Mus musculus Ica1l Islet cell autoantigen 1-like protein [Q3TY65]

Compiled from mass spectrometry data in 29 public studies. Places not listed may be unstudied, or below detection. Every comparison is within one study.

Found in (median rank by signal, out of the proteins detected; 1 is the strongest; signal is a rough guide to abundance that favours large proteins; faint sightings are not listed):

- testis  no. 2700 of 5900 (3 studies, 2600 to 4200)
- striatum  no. 3200 of 7800 (3 studies, 3200 to 5300)
- cortical neurons (Mus musculus with West Nile virus)  no. 3200 of 4800 (1 study)
- round spermatids  no. 3700 of 6100 (2 studies, 3400 to 4000)
- cortical neurons  no. 4200 of 7700 (2 studies, 3800 to 4600)
- midbrain  no. 3400 of 5100 (1 study)
- primary neurons  no. 4800 of 9200 (1 study)
- hypothalamus  no. 4200 of 7100 (2 studies, 4000 to 4400)
- mini-oocytes  no. 3900 of 6000 (1 study)
- spinal cord  no. 4200 of 6900 (1 study)
- hippocampus  no. 4400 of 7300 (3 studies, 4100 to 5000)
- brain  no. 4600 of 7900 (6 studies, 3500 to 5600)
- thalamus  no. 4900 of 8800 (1 study)
- cerebral cortex  no. 5300 of 8600 (1 study)

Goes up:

- sorted male germ cells from mouse testis | early diplotene vs late pachytene spermatocytes | 1.5x (n=3)

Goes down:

- brain of C57BL/6J mice | 4 weeks vs 1 week of age | 2.4x (n=9)
- testis of six-week-old male C57 mice | NHWD870 (4 mg/kg, 3 weeks) vs untreated | 1.3x (n=3)